Mitochondrial import receptor subunit TOM22 homolog (TOMM22) in Gallus gallus

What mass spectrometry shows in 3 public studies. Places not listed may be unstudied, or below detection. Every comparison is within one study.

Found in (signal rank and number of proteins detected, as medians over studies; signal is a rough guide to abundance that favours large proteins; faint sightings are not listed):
brain — rank 1500 of 6300 (1 study)
DT40 cells — rank 1400 of 4100 (1 study)
liver — rank 1700 of 5300 (1 study)